Chlorocebus sabaeus COPS4 (COP9 signalosome subunit 4)

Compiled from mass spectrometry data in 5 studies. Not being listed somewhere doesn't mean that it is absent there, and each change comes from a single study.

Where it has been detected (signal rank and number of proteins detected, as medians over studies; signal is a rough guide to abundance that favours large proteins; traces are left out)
* Vero E6 cells (Chlorocebus sabaeus with Severe acute respiratory syndrome coronavirus 2) [rank 770 of 4300 (4 studies, 670 to 1500)]
* Vero E6 cells [rank 980 of 5100 (2 studies, 770 to 1200)]
* COS-7 cells [rank 1500 of 7900 (1 study)]